Title: htrG, Putative signal transduction protein in Pseudomonas putida [Q88GT6]

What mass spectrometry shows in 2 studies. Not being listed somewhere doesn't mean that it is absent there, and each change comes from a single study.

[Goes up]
* 30 mM NaF vs no NaF in PP_3125 deletion [Pseudomonas putida KT2440 cells in early exponential growth]: 5.2-fold (n=3)
* 0.2 mM NaF vs no NaF in crcB deletion [Pseudomonas putida KT2440 cells in early exponential growth]: 17-fold (n=3)

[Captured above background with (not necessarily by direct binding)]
* PQQ2 probe vs native PQQ [Pseudomonas putida KT2440 cells labeled in situ and enriched on streptavidin]: quantified only in PQQ2 probe (n=4)